Ncapg, Non-SMC condensin I complex, subunit G, Rattus norvegicus

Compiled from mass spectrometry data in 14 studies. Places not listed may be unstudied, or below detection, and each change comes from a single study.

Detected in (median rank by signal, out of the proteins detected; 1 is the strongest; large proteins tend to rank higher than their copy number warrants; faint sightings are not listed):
astrocytes; rank 660 of 3700 (1 study)
heart primordium; rank 1000 of 7200 (1 study)
primitive heart tube; rank 1300 of 7100 (1 study)
thymus; rank 1100 of 3800 (1 study)
R28 cells; rank 1300 of 4200 (1 study)
RCS cells; rank 1300 of 3400 (1 study)
spermatids; rank 1500 of 4200 (1 study)
spermatocytes; rank 1600 of 4300 (1 study)
INS-1E cells; rank 2700 of 10000 (1 study)
NR8383 cells; rank 2100 of 6000 (1 study)
Sertoli cells; rank 1900 of 4400 (1 study)
INS-1 cells; rank 2100 of 5000 (1 study)
cardiomyocytes; rank 1900 of 3000 (1 study)
prostate; rank 2700 of 3900 (1 study)

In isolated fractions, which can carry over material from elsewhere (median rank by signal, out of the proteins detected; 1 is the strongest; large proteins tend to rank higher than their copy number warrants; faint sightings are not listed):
L6 myoblasts, membranes; rank 1300 of 6200 (1 study)
INS-1E cells, cytoplasm; rank 1500 of 6800 (1 study)
INS-1E cells, membranes; rank 2500 of 9300 (1 study)

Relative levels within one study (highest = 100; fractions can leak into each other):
fractions of INS-1E cells: cytoplasm 100, membranes 45, whole 44, nucleus 14

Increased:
bile acid diet (1% w/w, 10 days) vs control diet, in colonic epithelial cells isolated from male Wistar Munich rats: 1.4x (n=5)
Tbx18 transduction vs GFP transduction, in neonatal rat ventricular myocytes in culture: 1.7x (n=5)

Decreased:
3 days of differentiation vs undifferentiated myoblasts, in membrane-enriched fraction of rat L6 myoblast cell line differentiated into myotubes: 1.7x (n=3)
7-day myotubes vs undifferentiated myoblasts, in membrane-enriched fraction of rat L6 myoblast cell line differentiated into myotubes: 1.8x (n=3)

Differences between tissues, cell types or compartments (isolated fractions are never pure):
cytoplasm vs total lysate, in Rattus norvegicus INS-1E cells: 1.7x higher (n=3)
nucleus vs total lysate, in Rattus norvegicus INS-1E cells: 3.4x lower (n=3)